# scly (Selenocysteine lyase) in Danio rerio

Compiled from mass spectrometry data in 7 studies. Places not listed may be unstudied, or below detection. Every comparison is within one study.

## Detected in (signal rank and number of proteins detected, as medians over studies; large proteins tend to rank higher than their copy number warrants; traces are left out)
liver [rank 900 of 5200 (1 study)]
ventricle [rank 1200 of 5000 (1 study)]
PAC2 cells [rank 1400 of 6400 (1 study)]
atrium [rank 1600 of 5300 (1 study)]
eye [rank 1700 of 2700 (1 study)]
larva [rank 3500 of 6000 (1 study)]
larval trunk [rank 4300 of 6800 (1 study)]
embryo [rank 5100 of 7700 (1 study)]

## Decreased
whole eyes of adult zebrafish | bbs1 knockout vs wild type | 3.8x (n=4)